## Zea mays ZEAMMB73_Zm00001d029087, Sucrose synthase

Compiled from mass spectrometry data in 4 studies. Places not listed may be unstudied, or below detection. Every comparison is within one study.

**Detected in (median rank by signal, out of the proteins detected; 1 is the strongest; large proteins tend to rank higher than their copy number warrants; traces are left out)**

  root; rank 730 of 3700 (2 studies, 160 to 1300)
  embryo; rank 720 of 1700 (1 study)
  leaf; rank 1000 of 1500 (1 study)

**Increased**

  leaves of popcorn maize seedlings of the osmotic-tolerant inbred line 1824-2 | PEG osmotic stress vs control in tolerant line | 5.1× (n=3)
  leaves of popcorn maize seedlings of the osmotic-sensitive inbred line 1877-3 | PEG osmotic stress vs control in sensitive line | 3.7× (n=3)
  roots of greenhouse-grown maize plants inoculated with Andropogon virginicus soil rhizobiota | drought (40% field capacity) vs ambient moisture (80% field capacity), both with autoclaved inoculum | 2.7× (n=3)

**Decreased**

  callus induced in culture from immature zygotic embryos of maize Tuxpeño VS-535 vs immature zygotic embryos of maize Tuxpeño VS-535 | callus induced from immature embryo (one month) vs immature embryo | quantified only in Immature embryo (n=3)
  mature zygotic embryos of maize Tuxpeño VS-535 vs immature zygotic embryos of maize Tuxpeño VS-535 | mature embryo vs immature embryo | quantified only in Immature embryo (n=3)
  roots of greenhouse-grown maize plants inoculated with Andropogon virginicus soil rhizobiota | live vs autoclaved Andropogon inoculum, both under drought | 2.8× (n=3)